# PAQR3, Progestin and adipoQ receptor family member 3, Homo sapiens [Q6TCH7]

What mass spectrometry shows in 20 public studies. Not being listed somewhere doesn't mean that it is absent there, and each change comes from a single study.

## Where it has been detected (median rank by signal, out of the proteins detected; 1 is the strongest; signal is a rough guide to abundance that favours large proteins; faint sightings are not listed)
- sperm: no. 3400 of 6800 (2 studies, 2900 to 3800)
- HEK293 cells: no. 5200 of 8900 (3 studies, 5000 to 6400)
- induced pluripotent stem cells: no. 5300 of 7700 (3 studies, 4000 to 5700)
- SW480 cells: no. 5800 of 8500 (1 study)

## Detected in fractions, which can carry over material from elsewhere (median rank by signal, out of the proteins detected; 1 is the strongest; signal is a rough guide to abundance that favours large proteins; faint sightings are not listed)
- NGP cells, plasma membrane: no. 1400 of 5500 (1 study)

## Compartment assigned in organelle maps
- Golgi apparatus: iNeurons

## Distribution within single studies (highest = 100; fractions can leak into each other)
- COG-LL-317 cells 100, RPMI-8402 cells 83, MOLT-3 cells 75, MOLT-4 cells 74, down to COG-LL-394h cells 25

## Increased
- chronic heat stress 39 °C for 4 days vs 37 °C, Hsp90β knockout [human HEK293T cells]: 3.6× (n=3)
- 10 mM FAC with copper vs untreated [human Huh7 hepatoma cells]: 1.9× (n=4)
- day 7 of neuronal induction vs undifferentiated iPSCs [human iPSC-derived cells carrying doxycycline-inducible NGN2, cultured feeder-free]: 1.8× (n=3)
- day 14 of neuronal induction vs undifferentiated iPSCs [human iPSC-derived cells carrying doxycycline-inducible NGN2, cultured feeder-free]: 1.8× (n=3)
- iPSC 201B7 vs parental dermal fibroblasts [human induced pluripotent stem cells 201B7 vs human dermal fibroblasts HDF1388 in culture]: quantified only in iPSC (n=3)
- MYLIP knockdown vs non-targeting control [lysosomes isolated by Lyso-IP from human K562 CRISPRi cells (total lysosomal extract)]: 1.5× (n=3)
- ATP6V1E1 knockdown vs non-targeting control [lysosomes isolated by Lyso-IP from human K562 CRISPRi cells (total lysosomal extract)]: 1.9× (n=3)
- compound T (48 h) vs DMSO [human LNCaP cells]: 2.2× (n=3)

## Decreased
- covalent PIN1 inhibitor CL41 vs DMSO [cultured human cells]: 1.6× (n=2)
- induced hepatocytes vs iPSCs, both control [induced hepatocytes differentiated from human iPSCs in culture vs human induced pluripotent stem cells]: 1.8× (n=5)
- aging vs control [human WI-38 fibroblast cells]: 1.7×

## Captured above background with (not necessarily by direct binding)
- Kir2.1 Δ314-315 mutant BioID vs transmembrane control BioID [BirA*-FLAG bait BioID streptavidin pull-downs from human Flp-In T-REx 293 cells]: quantified only in Kir2.1 mutant (n=3)